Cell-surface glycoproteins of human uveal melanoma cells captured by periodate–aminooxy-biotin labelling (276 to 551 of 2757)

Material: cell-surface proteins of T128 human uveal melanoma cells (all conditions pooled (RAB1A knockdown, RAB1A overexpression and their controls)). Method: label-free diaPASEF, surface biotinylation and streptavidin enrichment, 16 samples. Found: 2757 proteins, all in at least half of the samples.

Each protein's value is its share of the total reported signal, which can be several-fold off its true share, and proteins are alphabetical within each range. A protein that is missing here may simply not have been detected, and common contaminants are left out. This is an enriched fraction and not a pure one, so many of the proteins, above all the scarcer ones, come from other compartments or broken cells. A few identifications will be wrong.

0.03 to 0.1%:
{"gene": "AARS1", "known_location": "cytoplasm and nucleus"}
{"gene": "ABCC5", "known_location": "basolateral cell membrane and Golgi"}
{"gene": "ABCE1", "known_location": "cytoplasm and mitochondrion"}
{"gene": "ACADM", "known_location": "mitochondrion"}
{"gene": "ACADSB", "known_location": "mitochondrion"}
{"gene": "ACLY", "known_location": "cytoplasm and cytosol"}
{"gene": "ACOT7", "known_location": "cytoplasm and cytosol"}
{"gene": "ADAM15", "known_location": "endomembrane system and cell junction"}
{"gene": "ADCY9", "known_location": "cell membrane"}
{"gene": "ADGRE5", "known_location": "cell membrane and secreted"}
{"gene": "ADGRL1", "known_location": "cell membrane and cell projection"}
{"gene": "ADSL", "known_location": ""}
{"gene": "AGK", "known_location": "mitochondrion"}
{"gene": "AGPAT2", "known_location": "endoplasmic reticulum"}
{"gene": "AHSA1", "known_location": "cytoplasm and cytosol"}
{"gene": "ANO6", "known_location": "cell membrane"}
{"gene": "ANTXR1", "known_location": "cell membrane and cell projection"}
{"gene": "ANXA2", "known_location": "secreted and extracellular space"}
{"gene": "APLP2", "known_location": "cell membrane and nucleus"}
{"gene": "ARCN1", "known_location": "cytoplasm and Golgi"}
{"gene": "ARF4", "known_location": "Golgi and membrane"}
{"gene": "ARL1", "known_location": "Golgi and membrane"}
{"gene": "ASNS", "known_location": ""}
{"gene": "ATP2A2", "known_location": "endoplasmic reticulum and sarcoplasmic reticulum membrane"}
{"gene": "ATP5F1B", "known_location": "mitochondrion"}
{"gene": "ATP5PB", "known_location": "mitochondrion"}
{"gene": "ATP5PO", "known_location": "mitochondrion"}
{"gene": "ATP6V0A1", "known_location": "cytoplasmic vesicle and clathrin-coated vesicle membrane"}
{"gene": "ATP6V0D1", "known_location": "membrane and lysosome"}
{"gene": "ATRN", "known_location": "cell membrane and secreted"}
{"gene": "BMPR1A", "known_location": "cell membrane and cell surface"}
{"gene": "CACHD1", "known_location": "membrane"}
{"gene": "CACNA2D1", "known_location": "membrane and cell membrane"}
{"gene": "CAPZB", "known_location": "cytoplasm and cytoskeleton"}
{"gene": "CCT2", "known_location": "cytoplasm"}
{"gene": "CCT7", "known_location": "cytoplasm"}
{"gene": "CD59", "known_location": "cell membrane and secreted"}
{"gene": "CELSR2", "known_location": "cell membrane"}
{"gene": "CEMIP2", "known_location": "cell membrane"}
{"gene": "CLDND1", "known_location": "cell junction and tight junction"}
{"gene": "CNNM4", "known_location": "cell membrane"}
{"gene": "CNTFR", "known_location": "cell membrane"}
{"gene": "CPOX", "known_location": "mitochondrion"}
{"gene": "CRKL", "known_location": ""}
{"gene": "CS", "known_location": "mitochondrion"}
{"gene": "CSPG5", "known_location": "cell membrane and synaptic cell membrane"}
{"gene": "CTBP1", "known_location": "cytoplasm and nucleus"}
{"gene": "CTPS1", "known_location": "cytoplasm and cytosol"}
{"gene": "CYP51A1", "known_location": "endoplasmic reticulum and microsome membrane"}
{"gene": "DAP3", "known_location": "mitochondrion"}
{"gene": "DDX1", "known_location": "nucleus and cytoplasm"}
{"gene": "DDX39B", "known_location": "nucleus and cytoplasm"}
{"gene": "DDX3X", "known_location": "cell membrane and nucleus"}
{"gene": "DHCR24", "known_location": "endoplasmic reticulum and Golgi"}
{"gene": "DHCR7", "known_location": "endoplasmic reticulum"}
{"gene": "DHX15", "known_location": "nucleus and nucleolus"}
{"gene": "DHX9", "known_location": "nucleus and nucleoplasm"}
{"gene": "DNM2", "known_location": "cytoplasm and cytoskeleton"}
{"gene": "DSTN", "known_location": ""}
{"gene": "DYNC1H1", "known_location": "cytoplasm and cytoskeleton"}
{"gene": "ECE1", "known_location": "cell membrane"}
{"gene": "ECPAS", "known_location": "endoplasmic reticulum and endosome"}
{"gene": "EEF1D", "known_location": "nucleus"}
{"gene": "EIF2S3", "known_location": "cytoplasm and cytosol"}
{"gene": "EIF3A", "known_location": "cytoplasm"}
{"gene": "EIF3D", "known_location": "cytoplasm"}
{"gene": "EIF3E", "known_location": "cytoplasm and nucleus"}
{"gene": "EIF3F", "known_location": "cytoplasm"}
{"gene": "EIF3L", "known_location": "cytoplasm"}
{"gene": "EIF4G1", "known_location": "cytoplasm and nucleus"}
{"gene": "EMB", "known_location": "cell membrane and synapse"}
{"gene": "ENO1", "known_location": "cytoplasm and cell membrane"}
{"gene": "EPHA2", "known_location": "cell membrane and cell projection"}
{"gene": "EPHA7", "known_location": "cell membrane"}
{"gene": "EPHB4", "known_location": "cell membrane"}
{"gene": "ERBB2", "known_location": "cell membrane and cell projection"}
{"gene": "EXOSC10", "known_location": "cytoplasm and nucleus"}
{"gene": "FAM171A2", "known_location": "membrane"}
{"gene": "FAM234A", "known_location": "membrane"}
{"gene": "FARSB", "known_location": "cytoplasm"}
{"gene": "FDPS", "known_location": "cytoplasm"}
{"gene": "FGFR3", "known_location": "cell membrane and cytoplasmic vesicle"}
{"gene": "FLNA", "known_location": "cytoplasm and cell cortex"}
{"gene": "FLNB", "known_location": "cytoplasm and cell cortex"}
{"gene": "GCN1", "known_location": "cytoplasm"}
{"gene": "GLRX3", "known_location": "cytoplasm and cytosol"}
{"gene": "GNA13", "known_location": "cell membrane and melanosome"}
{"gene": "GNL3", "known_location": "nucleus and nucleolus"}
{"gene": "GOT2", "known_location": "mitochondrion and cell membrane"}
{"gene": "H2BC12/H2BC12L/H2BC5/…", "known_location": "nucleus and chromosome"}
{"gene": "H3C1/H3-3A/H3-4/…", "known_location": "nucleus and chromosome"}
{"gene": "H4C1", "known_location": "nucleus and chromosome"}
{"gene": "HACD3", "known_location": "endoplasmic reticulum"}
{"gene": "HADH", "known_location": "mitochondrion"}
{"gene": "HAT1", "known_location": "nucleus and mitochondrion"}
{"gene": "HNRNPK", "known_location": "cytoplasm and nucleus"}
{"gene": "HNRNPM", "known_location": "nucleus and nucleolus"}
{"gene": "HPRT1", "known_location": "cytoplasm"}
{"gene": "HSD17B10", "known_location": "mitochondrion"}
{"gene": "HSPA4", "known_location": "cytoplasm"}
{"gene": "HSPA9", "known_location": "mitochondrion and nucleus"}
{"gene": "HSPH1", "known_location": "cytoplasm"}
{"gene": "IBA57", "known_location": "mitochondrion"}
{"gene": "ICOSLG", "known_location": "cell membrane"}
{"gene": "IDH2", "known_location": "mitochondrion"}
{"gene": "IDH3A", "known_location": "mitochondrion"}
{"gene": "IPO4", "known_location": "cytoplasm and nucleus"}
{"gene": "IPO7", "known_location": "cytoplasm and nucleus"}
{"gene": "ISOC1", "known_location": ""}
{"gene": "ITGA3", "known_location": "cell membrane and cell projection"}
{"gene": "ITGB5", "known_location": "cell membrane"}
{"gene": "ITPA", "known_location": "cytoplasm"}
{"gene": "KHSRP", "known_location": "nucleus and cytoplasm"}
{"gene": "KIT", "known_location": "cell membrane and cytoplasm"}
{"gene": "KPNA2", "known_location": "cytoplasm and nucleus"}
{"gene": "KPNA6", "known_location": ""}
{"gene": "LARS1", "known_location": "cytoplasm"}
{"gene": "LCLAT1", "known_location": "endoplasmic reticulum"}
{"gene": "LMAN2", "known_location": "endoplasmic reticulum and Golgi"}
{"gene": "LNPEP", "known_location": "cell membrane and secreted"}
{"gene": "LRFN1", "known_location": "membrane and synapse"}
{"gene": "LRP2", "known_location": "apical cell membrane and endosome lumen"}
{"gene": "LRPPRC", "known_location": "mitochondrion and nucleus"}
{"gene": "LRRC40", "known_location": ""}
{"gene": "LRRC59", "known_location": "microsome membrane and endoplasmic reticulum"}
{"gene": "LRRC8A", "known_location": "cell membrane and lysosome"}
{"gene": "LRRC8E", "known_location": "cell membrane and endoplasmic reticulum"}
{"gene": "LUC7L3", "known_location": "nucleus"}
{"gene": "MARS1", "known_location": "cytoplasm and cytosol"}
{"gene": "MCCC1", "known_location": "mitochondrion"}
{"gene": "MCM3", "known_location": "nucleus and chromosome"}
{"gene": "MCM4", "known_location": "nucleus and chromosome"}
{"gene": "MCM5", "known_location": "nucleus and chromosome"}
{"gene": "MCM7", "known_location": "nucleus and chromosome"}
{"gene": "MERTK", "known_location": "cell membrane"}
{"gene": "MET", "known_location": "membrane and secreted"}
{"gene": "MFAP3", "known_location": "cell membrane"}
{"gene": "MMP15", "known_location": "membrane"}
{"gene": "MTCH2", "known_location": "mitochondrion"}
{"gene": "MXRA8", "known_location": "cell membrane and cell junction"}
{"gene": "NAMPT", "known_location": "nucleus and cytoplasm"}
{"gene": "NDUFA4", "known_location": "mitochondrion"}
{"gene": "NECTIN1", "known_location": "cell membrane and cell junction"}
{"gene": "NEO1", "known_location": "cell membrane"}
{"gene": "NPEPPS", "known_location": "cytoplasm and cytosol"}
{"gene": "NPM1", "known_location": "nucleus and nucleolus"}
{"gene": "NRP1", "known_location": "secreted and mitochondrion"}
{"gene": "NRP2", "known_location": "membrane and secreted"}
{"gene": "NSDHL", "known_location": "endoplasmic reticulum and lipid droplet"}
{"gene": "NSF", "known_location": "cytoplasm"}
{"gene": "NSUN2", "known_location": "nucleus and nucleolus"}
{"gene": "OTUB1", "known_location": "cytoplasm"}
{"gene": "PACC1", "known_location": "cell membrane"}
{"gene": "PCDH7", "known_location": "cell membrane"}
{"gene": "PCDH9", "known_location": "cell membrane"}
{"gene": "PCMT1", "known_location": "cytoplasm and cytosol"}
{"gene": "PDCD6IP", "known_location": "cytoplasm and cytosol"}
{"gene": "PDHA1", "known_location": "mitochondrion"}
{"gene": "PDIA3", "known_location": "endoplasmic reticulum and melanosome"}
{"gene": "PDIA6", "known_location": "endoplasmic reticulum and cell membrane"}
{"gene": "PEF1", "known_location": "cytoplasm and endoplasmic reticulum"}
{"gene": "PFKP", "known_location": "cytoplasm"}
{"gene": "PGD", "known_location": "cytoplasm"}
{"gene": "PGM1", "known_location": "cytoplasm"}
{"gene": "PHB1", "known_location": "mitochondrion and nucleus"}
{"gene": "PLPP3", "known_location": "cell membrane and basolateral cell membrane"}
{"gene": "PODXL2", "known_location": "membrane"}
{"gene": "PRDX2", "known_location": "cytoplasm"}
{"gene": "PRPS1", "known_location": ""}
{"gene": "PSAT1", "known_location": ""}
{"gene": "PSMC2", "known_location": "cytoplasm"}
{"gene": "PSMC5", "known_location": "cytoplasm and nucleus"}
{"gene": "PSMD3", "known_location": ""}
{"gene": "PTGES3", "known_location": "cytoplasm"}
{"gene": "PTPRD", "known_location": "membrane"}
{"gene": "PTPRU", "known_location": "cell junction and cell membrane"}
{"gene": "PYCR3", "known_location": "cytoplasm"}
{"gene": "QARS1", "known_location": "cytoplasm and cytosol"}
{"gene": "RAB6A", "known_location": "Golgi and cytoplasmic vesicle"}
{"gene": "RAC1", "known_location": "cell membrane and melanosome"}
{"gene": "RANGAP1", "known_location": "cytoplasm and nucleus"}
{"gene": "RARS1", "known_location": "cytoplasm and cytosol"}
{"gene": "RBBP7", "known_location": "nucleus"}
{"gene": "RCC1", "known_location": "nucleus and chromosome"}
{"gene": "RDH11", "known_location": "endoplasmic reticulum"}
{"gene": "RNF149", "known_location": "membrane"}
{"gene": "ROBO1", "known_location": "cell membrane and cell projection"}
{"gene": "RPL10A", "known_location": "cytoplasm"}
{"gene": "RPL12", "known_location": "cytoplasm"}
{"gene": "RPL36", "known_location": "cytoplasm and cytosol"}
{"gene": "RPL8", "known_location": "cytoplasm"}
{"gene": "RPN1", "known_location": "endoplasmic reticulum and melanosome"}
{"gene": "RPSA", "known_location": "cell membrane and cytoplasm"}
{"gene": "RUVBL1", "known_location": "nucleus and nucleoplasm"}
{"gene": "SCAMP3", "known_location": "membrane"}
{"gene": "SDC2", "known_location": "membrane"}
{"gene": "SDHB", "known_location": "mitochondrion"}
{"gene": "SDK1", "known_location": "cell membrane and synapse"}
{"gene": "SEC61A1", "known_location": "endoplasmic reticulum"}
{"gene": "SEZ6L2", "known_location": "cell membrane and endoplasmic reticulum"}
{"gene": "SF3B1", "known_location": "nucleus"}
{"gene": "SFN", "known_location": "cytoplasm and nucleus"}
{"gene": "SIRPA", "known_location": "membrane"}
{"gene": "SLC12A6", "known_location": "cell membrane and basolateral cell membrane"}
{"gene": "SLC16A1", "known_location": "cell membrane and basolateral cell membrane"}
{"gene": "SLC1A3", "known_location": "cell membrane"}
{"gene": "SLC1A4", "known_location": "membrane and melanosome"}
{"gene": "SLC22A5", "known_location": "cell membrane and apical cell membrane"}
{"gene": "SLC23A2", "known_location": "cell membrane"}
{"gene": "SLC25A11", "known_location": "mitochondrion"}
{"gene": "SLC25A6", "known_location": "mitochondrion and membrane"}
{"gene": "SLC26A6", "known_location": "cell membrane and apical cell membrane"}
{"gene": "SLC31A1", "known_location": "cell membrane and early endosome membrane"}
{"gene": "SLC43A2", "known_location": "cell membrane and basolateral cell membrane"}
{"gene": "SLC44A1", "known_location": "cell membrane and mitochondrion"}
{"gene": "SLC46A1", "known_location": "cell membrane and apical cell membrane"}
{"gene": "SLC4A4", "known_location": "basolateral cell membrane and cell membrane"}
{"gene": "SLC52A2", "known_location": "cell membrane"}
{"gene": "SLC5A3", "known_location": "apical cell membrane and basolateral cell membrane"}
{"gene": "SLC6A11", "known_location": "cell membrane"}
{"gene": "SLIRP", "known_location": "mitochondrion and nucleus"}
{"gene": "SLITRK5", "known_location": "membrane"}
{"gene": "SMAP1", "known_location": "cell membrane"}
{"gene": "SMOC1", "known_location": "secreted and extracellular space"}
{"gene": "SMPDL3B", "known_location": "secreted and cell membrane"}
{"gene": "SND1", "known_location": "cytoplasm and nucleus"}
{"gene": "SNRNP27", "known_location": "nucleus"}
{"gene": "SNRNP70", "known_location": "nucleus and nucleoplasm"}
{"gene": "SORT1", "known_location": "Golgi and endosome membrane"}
{"gene": "SPON1", "known_location": "secreted and extracellular space"}
{"gene": "SRRM2", "known_location": "nucleus"}
{"gene": "SRSF7", "known_location": "nucleus and cytoplasm"}
{"gene": "SSRP1", "known_location": "nucleus and nucleolus"}
{"gene": "STT3A", "known_location": "endoplasmic reticulum"}
{"gene": "SYP", "known_location": "cytoplasmic vesicle and secretory vesicle"}
{"gene": "TAGLN2", "known_location": ""}
{"gene": "TECR", "known_location": "endoplasmic reticulum"}
{"gene": "THOC2", "known_location": "nucleus and cytoplasm"}
{"gene": "TKT", "known_location": ""}
{"gene": "TMEM132E", "known_location": "membrane"}
{"gene": "TMEM33", "known_location": "endoplasmic reticulum and melanosome"}
{"gene": "TMEM97", "known_location": "rough endoplasmic reticulum membrane and nucleus"}
{"gene": "TNPO1", "known_location": "cytoplasm and nucleus"}
{"gene": "TOMM20", "known_location": "mitochondrion"}
{"gene": "TOMM40", "known_location": "mitochondrion"}
{"gene": "TPP2", "known_location": "cytoplasm and nucleus"}
{"gene": "TRIP13", "known_location": ""}
{"gene": "TSPAN15", "known_location": "cell membrane and late endosome membrane"}
{"gene": "TSPAN3", "known_location": "membrane"}
{"gene": "TSPAN6", "known_location": "membrane"}
{"gene": "TSPAN9", "known_location": "membrane"}
{"gene": "TUBG1", "known_location": "cytoplasm and cytoskeleton"}
{"gene": "U2AF2", "known_location": "nucleus"}
{"gene": "UBA1", "known_location": "cytoplasm and mitochondrion"}
{"gene": "UNC5B", "known_location": "cell membrane and membrane raft"}
{"gene": "UQCRC1", "known_location": "mitochondrion"}
{"gene": "UQCRC2", "known_location": "mitochondrion"}
{"gene": "VARS1", "known_location": ""}
{"gene": "VDAC3", "known_location": "mitochondrion and membrane"}
{"gene": "VKORC1", "known_location": "endoplasmic reticulum"}
{"gene": "VPS35", "known_location": "cytoplasm and membrane"}
{"gene": "VPS4A", "known_location": "late endosome membrane and midbody"}
{"gene": "WDR1", "known_location": "cytoplasm and cytoskeleton"}
{"gene": "XPO7", "known_location": "cytoplasm and nucleus"}
{"gene": "XRCC5", "known_location": "nucleus and nucleolus"}
{"gene": "YWHAG", "known_location": "cytoplasm and cytosol"}
{"gene": "ZNF703", "known_location": "nucleus and cytoplasm"}

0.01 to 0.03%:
{"gene_name": "ADAM9", "known_location": "cell membrane and secreted"}
{"gene_name": "ATG7", "known_location": "cytoplasm and preautophagosomal structure"}
{"gene_name": "CSK", "known_location": "cytoplasm and cell membrane"}
{"gene_name": "MRPL13", "known_location": "mitochondrion"}
{"gene_name": "PSMD11", "known_location": "nucleus and cytoplasm"}
{"gene_name": "PTPRS", "known_location": "cell membrane and cell projection"}
{"gene_name": "RANBP1", "known_location": ""}
{"gene_name": "RNPEP", "known_location": "secreted"}
{"gene_name": "SCARF2", "known_location": "membrane"}